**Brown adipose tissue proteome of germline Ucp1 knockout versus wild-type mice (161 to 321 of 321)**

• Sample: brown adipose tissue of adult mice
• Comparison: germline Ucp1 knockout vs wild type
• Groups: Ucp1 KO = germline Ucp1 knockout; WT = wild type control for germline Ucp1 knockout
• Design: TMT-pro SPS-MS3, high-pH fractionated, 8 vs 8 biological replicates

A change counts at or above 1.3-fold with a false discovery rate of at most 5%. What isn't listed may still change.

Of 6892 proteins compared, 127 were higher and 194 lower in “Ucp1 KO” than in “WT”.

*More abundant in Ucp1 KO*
• Cyp2d22 (Cytochrome P450 CYP2D22) [Q9JKY7] | 1.4×, 8/8 agree
• Cpt1a (Carnitine O-palmitoyltransferase 1, liver isoform) [P97742] | 1.4×, 8/8 agree
• Phospho1 (Phosphoethanolamine/phosphocholine phosphatase) [Q8R2H9] | 1.4×, 8/8 agree
• Tfrc (Transferrin receptor protein 1) [Q62351] | 1.4×, 8/8 agree
• Lyplal1 (Lysophospholipase-like protein 1) [Q3UFF7] | 1.4×, 8/8 agree
• Ehd4 (EH domain-containing protein 4) [Q9EQP2] | 1.4×, 8/8 agree
• Tmem119 (Transmembrane protein 119) [Q8R138] | 1.4×, 4/4 agree
• App (Amyloid-beta precursor protein) [P12023] | 1.4×, 8/8 agree
• Gnao1 (Guanine nucleotide-binding protein G(o) subunit alpha) [P18872] | 1.4×, 8/8 agree
• Aldh1l2 (Mitochondrial 10-formyltetrahydrofolate dehydrogenase) [Q8K009] | 1.4×, 8/8 agree
• Aldh18a1 (Delta-1-pyrroline-5-carboxylate synthase) [Q9Z110] | 1.4×, 8/8 agree
• Plgrkt (Plasminogen receptor (KT)) [Q9D3P8] | 1.4×, 4/4 agree
• Letm1 (Mitochondrial proton/calcium exchanger protein) [Q9Z2I0] | 1.4×, 8/8 agree
• Pter (N-acetyltaurine hydrolase) [Q60866] | 1.4×, 8/8 agree
• Hpdl (4-hydroxyphenylpyruvate dioxygenase-like protein) [Q8K248] | 1.4×, 8/8 agree
• Akr1b10 (Aldo-keto reductase family 1, member B10 (aldose reductase)) [G5E895] | 1.4×, 8/8 agree
• P33monox (Putative monooxygenase p33MONOX) [Q9DBN4] | 1.4×, 8/8 agree
• Timm22 (Mitochondrial import inner membrane translocase subunit Tim22) [Q9CQ85] | 1.4×, 7/8 agree
• Upp1 (Uridine phosphorylase 1) [P52624] | 1.4×, 8/8 agree
• Sco2 (Protein SCO2 homolog, mitochondrial) [Q8VCL2] | 1.4×, 7/8 agree
• Osbpl3 (Oxysterol-binding protein-related protein 3) [Q9DBS9] | 1.4×, 4/4 agree
• Senp8 (Sentrin-specific protease 8) [Q9D2Z4] | 1.4×, 4/4 agree
• Atp1a3 (Sodium/potassium-transporting ATPase subunit alpha-3) [Q6PIC6] | 1.4×, 7/8 agree
• Hspa9 (Stress-70 protein, mitochondrial) [P38647] | 1.4×, 8/8 agree
• Isg15 (Ubiquitin-like protein ISG15) [Q64339] | 1.4×, 8/8 agree
• Akr1a1 (Aldo-keto reductase family 1 member A1) [Q9JII6] | 1.4×, 8/8 agree
• Abca7 (ATP-binding cassette sub-family A member 7) [Q91V24] | 1.3×, 8/8 agree
• Shmt1 (Serine hydroxymethyltransferase, cytosolic) [P50431] | 1.3×, 8/8 agree
• Dbh (Dopamine beta-hydroxylase) [Q64237] | 1.3×, 7/8 agree
• Hax1 (HCLS1-associated protein X-1) [O35387] | 1.3×, 8/8 agree
• Mlkl (Mixed lineage kinase domain-like protein) [Q9D2Y4] | 1.3×, 8/8 agree
• Atp2a3 (Sarcoplasmic/endoplasmic reticulum calcium ATPase 3) [Q64518] | 1.3×, 7/8 agree
• Wars1 (Tryptophan--tRNA ligase, cytoplasmic) [P32921] | 1.3×, 8/8 agree
• Ppfibp2 (Liprin-beta-2) [O35711] | 1.3×, 4/4 agree
• Ptk2b (Protein-tyrosine kinase 2-beta) [Q9QVP9] | 1.3×, 8/8 agree
• Kctd12 (BTB/POZ domain-containing protein KCTD12) [Q6WVG3] | 1.3×, 8/8 agree
• Ehd1 (EH domain-containing protein 1) [Q9WVK4] | 1.3×, 8/8 agree
• Alas1 (5-aminolevulinate synthase, non-specific, mitochondrial) [Q8VC19] | 1.3×, 7/8 agree
• Letmd1 (LETM1 domain-containing protein 1) [Q924L1] | 1.3×, 8/8 agree
• Emc9 (ER membrane protein complex subunit 9) [Q9DB76] | 1.3×, 8/8 agree
• Mvp (Major vault protein) [E9Q3X0] | 1.3×, 8/8 agree
• Hmox2 (Heme oxygenase 2) [O70252] | 1.3×, 8/8 agree
• Ftl1 (Ferritin) [Q9CPX4] | 1.3×, 8/8 agree
• Aldoc (Fructose-bisphosphate aldolase C) [P05063] | 1.3×, 7/8 agree
• Ckap4 (Cytoskeleton-associated protein 4) [Q8BMK4] | 1.3×, 8/8 agree
• Abtb2 (Ankyrin repeat and BTB/POZ domain-containing protein 2) [Q7TQI7] | 1.3×, 8/8 agree
• Ass1 (Argininosuccinate synthase) [P16460] | 1.3×, 8/8 agree

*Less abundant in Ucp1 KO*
• Fech (Ferrochelatase, mitochondrial) [P22315] | 1.7×, 8/8 agree
• Cd209f (CD209f antigen) [D3Z1H5] | 1.6×, 8/8 agree
• Uqcrfs1 (Cytochrome b-c1 complex subunit Rieske, mitochondrial) [Q9CR68] | 1.6×, 8/8 agree
• Slc25a51 (Solute carrier family 25 member 51) [A2AKW0] | 1.6×, 8/8 agree
• Uqcrb (Cytochrome b-c1 complex subunit 7) [Q9D855] | 1.6×, 8/8 agree
• Acot1 (Acyl-coenzyme A thioesterase 1) [O55137] | 1.6×, 4/4 agree
• Acad8 (Isobutyryl-CoA dehydrogenase, mitochondrial) [Q9D7B6] | 1.6×, 8/8 agree
• Gnai1 (Guanine nucleotide-binding protein G(i) subunit alpha-1) [B2RSH2] | 1.6×, 8/8 agree
• Uqcrc1 (Cytochrome b-c1 complex subunit 1, mitochondrial) [Q9CZ13] | 1.6×, 8/8 agree
• Ttpa (Alpha-tocopherol transfer protein) [Q8BWP5] | 1.6×, 8/8 agree
• Uqcrc2 (Cytochrome b-c1 complex subunit 2, mitochondrial) [Q9DB77] | 1.6×, 8/8 agree
• Coq10a (Coenzyme Q10A) [E9Q3H6] | 1.6×, 7/8 agree
• Gm49342 (Predicted gene, 49342) [A0A2I3BQH2] | 1.6×, 4/4 agree
• Plin4 (Perilipin-4) [O88492] | 1.6×, 8/8 agree
• Cadm2 (Cell adhesion molecule 2) [Q8BLQ9] | 1.6×, 4/4 agree
• Neil2 (Endonuclease 8-like 2) [Q6R2P8] | 1.6×, 4/4 agree
• Glrx2 (Glutaredoxin-2, mitochondrial) [Q923X4] | 1.6×, 6/8 agree
• Mto1 (5-taurinomethyluridine-[tRNA] synthase subunit MTO1, mitochondrial) [Q923Z3] | 1.6×, 8/8 agree
• Spon1 (Spondin-1) [Q8VCC9] | 1.5×, 8/8 agree
• Rdh13 (Retinol dehydrogenase 13) [Q8CEE7] | 1.5×, 8/8 agree
• Tmem182 (Transmembrane protein 182) [B2RVY9] | 1.5×, 4/4 agree
• Pusl1 (tRNA pseudouridine synthase-like 1) [A2ADA5] | 1.5×, 4/4 agree
• 2210010C04Rik (RIKEN cDNA 2210010C04 gene) [Q9CPN9] | 1.5×, 4/4 agree
• Prodh (Proline dehydrogenase 1, mitochondrial) [Q9WU79] | 1.5×, 8/8 agree
• Gja1 (Gap junction alpha-1 protein) [P23242] | 1.5×, 4/4 agree
• Ivd (Isovaleryl-CoA dehydrogenase, mitochondrial) [Q9JHI5] | 1.5×, 8/8 agree
• Gale (UDP-glucose 4-epimerase) [Q8R059] | 1.5×, 8/8 agree
• Myo5c (Myosin VC) [E9Q1F5] | 1.5×, 8/8 agree
• Adrb3 (Beta-3 adrenergic receptor) [P25962] | 1.5×, 8/8 agree
• Ntrk2 (BDNF/NT-3 growth factors receptor) [P15209] | 1.5×, 8/8 agree
• Fam193a (Protein FAM193A) [M0QWZ1] | 1.5×, 8/8 agree
• Mri1 (Methylthioribose-1-phosphate isomerase) [Q9CQT1] | 1.5×, 8/8 agree
• Slc25a48 (Solute carrier family 25 member 48) [Q8BW66] | 1.5×, 8/8 agree
• Slc25a1 (Tricarboxylate transport protein, mitochondrial) [Q8JZU2] | 1.5×, 8/8 agree
• Sgce (Epsilon-sarcoglycan) [O70258] | 1.5×, 8/8 agree
• Mrm3 (rRNA methyltransferase 3, mitochondrial) [Q5ND52] | 1.5×, 4/4 agree
• Ca5b (Carbonic anhydrase 5B, mitochondrial) [Q9QZA0] | 1.5×, 7/8 agree
• Akap11 (A kinase (PRKA) anchor protein 11) [E9Q774] | 1.5×, 6/8 agree
• Mccc1 (Methylcrotonoyl-CoA carboxylase subunit alpha, mitochondrial) [Q99MR8] | 1.5×, 8/8 agree
• Svip (Small VCP/p97-interacting protein) [Q3UZP4] | 1.5×, 8/8 agree
• H2bc21 (Histone H2B type 2-E) [Q64524] | 1.5×, 4/4 agree
• Mettl7a1 (Methyltransferase-like 7A1) [Q8C6B0] | 1.5×, 8/8 agree
• Pet100 (Protein PET100 homolog, mitochondrial) [P0DJE0] | 1.5×, 8/8 agree
• Sntb1 (Beta-1-syntrophin) [Q99L88] | 1.5×, 8/8 agree
• Esr1 (Estrogen receptor) [P19785] | 1.5×, 4/4 agree
• Lmnb2 (Lamin-B2) [P21619] | 1.5×, 8/8 agree
• Mrps18c (Small ribosomal subunit protein bS18m) [Q8R2L5] | 1.5×, 4/4 agree
• Tha1 (L-threonine aldolase) [Q6XPS7] | 1.4×, 7/8 agree
• Mrm1 (rRNA methyltransferase 1, mitochondrial) [Q99J25] | 1.4×, 4/4 agree
• Mpst (3-mercaptopyruvate sulfurtransferase) [Q99J99] | 1.4×, 8/8 agree
• Slc1a3 (Excitatory amino acid transporter 1) [P56564] | 1.4×, 8/8 agree
• Mccc2 (Methylcrotonoyl-CoA carboxylase beta chain, mitochondrial) [Q3ULD5] | 1.4×, 8/8 agree
• L2hgdh (L-2-hydroxyglutarate dehydrogenase, mitochondrial) [Q91YP0] | 1.4×, 8/8 agree
• Aoc3 (Amine oxidase [copper-containing] 3) [O70423] | 1.4×, 8/8 agree
• Prorp (Mitochondrial ribonuclease P catalytic subunit) [Q8JZY4] | 1.4×, 8/8 agree
• Mrpl39 (Large ribosomal subunit protein mL39) [Q9JKF7] | 1.4×, 7/8 agree
• Maob (Amine oxidase [flavin-containing] B) [Q8BW75] | 1.4×, 8/8 agree
• Cdh19 (Cadherin 19, type 2) [E9Q3A7] | 1.4×, 4/4 agree
• Abhd10 (Palmitoyl-protein thioesterase ABHD10, mitochondrial) [Q6PE15] | 1.4×, 4/4 agree
• Pdk1 ([Pyruvate dehydrogenase (acetyl-transferring)] kinase isozyme 1, mitochondrial) [Q8BFP9] | 1.4×, 8/8 agree
• Smim20 (Small integral membrane protein 20) [D3Z7Q2] | 1.4×, 4/4 agree
• Gas6 (Growth arrest-specific protein 6) [Q61592] | 1.4×, 8/8 agree
• Tmem141 (Transmembrane protein 141) [A2AJB2] | 1.4×, 4/4 agree
• Slc25a23 (Mitochondrial adenyl nucleotide antiporter SLC25A23) [Q6GQS1] | 1.4×, 8/8 agree
• Dusp28 (Dual specificity phosphatase 28) [Q8BTR5] | 1.4×, 4/4 agree
• Chdh (Choline dehydrogenase, mitochondrial) [Q8BJ64] | 1.4×, 7/8 agree
• Afg1l (AFG1-like ATPase) [Q3V384] | 1.4×, 7/8 agree
• Mogat1 (2-acylglycerol O-acyltransferase 1) [Q91ZV4] | 1.4×, 8/8 agree
• Acsm5 (Acyl-coenzyme A synthetase ACSM5, mitochondrial) [Q8BGA8] | 1.4×, 8/8 agree
• Dnajc30 (DnaJ homolog subfamily C member 30, mitochondrial) [P59041] | 1.4×, 8/8 agree
• Hnmt (Histamine N-methyltransferase) [Q91VF2] | 1.4×, 8/8 agree
• Coa3 (Cytochrome c oxidase assembly factor 3 homolog, mitochondrial) [Q9D2R6] | 1.4×, 8/8 agree
• Slc9a8 (Sodium/hydrogen exchanger 8) [Q8R4D1] | 1.4×, 8/8 agree
• Mfn1 (Mitofusin-1) [Q811U4] | 1.4×, 8/8 agree
• St3gal6 (Type 2 lactosamine alpha-2,3-sialyltransferase) [Q8VIB3] | 1.4×, 8/8 agree
• Gtpbp6 (Putative GTP-binding protein 6) [Q3U6U5] | 1.4×, 4/4 agree
• Mrpl27 (Large ribosomal subunit protein bL27m) [Q99N92] | 1.4×, 8/8 agree
• Osgepl1 (tRNA N6-adenosine threonylcarbamoyltransferase, mitochondrial) [Q6PEB4] | 1.4×, 4/4 agree
• Ppox (Protoporphyrinogen oxidase) [P51175] | 1.4×, 8/8 agree
• Rbfa (Putative ribosome-binding factor A, mitochondrial) [Q6P3B9] | 1.4×, 7/8 agree
• Cenpv (Centromere protein V) [Q9CXS4] | 1.4×, 8/8 agree
• Nudt13 (NAD(P)H pyrophosphatase NUDT13, mitochondrial) [Q8JZU0] | 1.4×, 6/8 agree
• Ppp2r3a (3222402P14Rik protein) [B2RXC8] | 1.4×, 8/8 agree
• Acadvl (Very long-chain specific acyl-CoA dehydrogenase, mitochondrial) [P50544] | 1.4×, 8/8 agree
• Twnk (Twinkle mtDNA helicase) [Q8CIW5] | 1.4×, 7/8 agree
• Ces1f (Carboxylesterase 1F) [Q91WU0] | 1.3×, 8/8 agree
• Col6a6 (Collagen alpha-6(VI) chain) [Q8C6K9] | 1.3×, 7/8 agree
• Mblac2 (Acyl-coenzyme A thioesterase MBLAC2) [Q8BL86] | 1.3×, 8/8 agree
• Mrpl15 (Large ribosomal subunit protein uL15m) [Q9CPR5] | 1.3×, 6/8 agree
• Slc25a16 (Solute carrier family 25 member 16) [Q8C0K5] | 1.3×, 7/8 agree
• Uck1 (Uridine-cytidine kinase 1) [P52623] | 1.3×, 8/8 agree
• Bche (Cholinesterase) [Q03311] | 1.3×, 8/8 agree
• Sgcb (Beta-sarcoglycan) [P82349] | 1.3×, 8/8 agree
• Dmac1 (Distal membrane-arm assembly complex protein 1) [Q9CQ00] | 1.3×, 8/8 agree
• Mrpl42 (Large ribosomal subunit protein mL42) [Q9CPV3] | 1.3×, 8/8 agree
• Bcat2 (Branched-chain-amino-acid aminotransferase, mitochondrial) [O35855] | 1.3×, 8/8 agree
• Uqcr10 (Cytochrome b-c1 complex subunit 9) [Q8R1I1] | 1.3×, 7/8 agree
• Cox14 (Cytochrome c oxidase assembly protein COX14) [Q8BH51] | 1.3×, 4/4 agree
• Tst (Thiosulfate sulfurtransferase) [P52196] | 1.3×, 8/8 agree
• Sec61a2 (Protein transport protein Sec61 subunit alpha isoform 2) [Q9JLR1] | 1.3×, 4/4 agree
• Idi1 (Isopentenyl-diphosphate Delta-isomerase 1) [P58044] | 1.3×, 8/8 agree
• Hmgn5 (High mobility group nucleosome-binding domain-containing protein 5) [Q9JL35] | 1.3×, 8/8 agree
• Nubpl (Iron-sulfur cluster transfer protein NUBPL) [Q9CWD8] | 1.3×, 8/8 agree
• Adk (Adenosine kinase) [P55264] | 1.3×, 8/8 agree
• Gstz1 (Maleylacetoacetate isomerase) [Q9WVL0] | 1.3×, 8/8 agree
• Hmgcl (Hydroxymethylglutaryl-CoA lyase, mitochondrial) [P38060] | 1.3×, 8/8 agree
• Aldh6a1 (Methylmalonate-semialdehyde/malonate-semialdehyde dehydrogenase [acylating], mitochondrial) [Q9EQ20] | 1.3×, 6/8 agree
• Mrpl53 (Large ribosomal subunit protein mL53) [Q9D1H8] | 1.3×, 8/8 agree
• H1-0 (Histone H1.0) [P10922] | 1.3×, 8/8 agree
• Acat1 (Acetyl-CoA acetyltransferase, mitochondrial) [Q8QZT1] | 1.3×, 6/8 agree
• Tefm (Transcription elongation factor, mitochondrial) [Q5SSK3] | 1.3×, 8/8 agree
• Rcc1l (RCC1-like G exchanging factor-like protein) [Q9CYF5] | 1.3×, 6/8 agree
• Hmgn1 (Non-histone chromosomal protein HMG-14) [P18608] | 1.3×, 7/8 agree
• Sat2 (Thialysine N-epsilon-acetyltransferase) [Q6P8J2] | 1.3×, 8/8 agree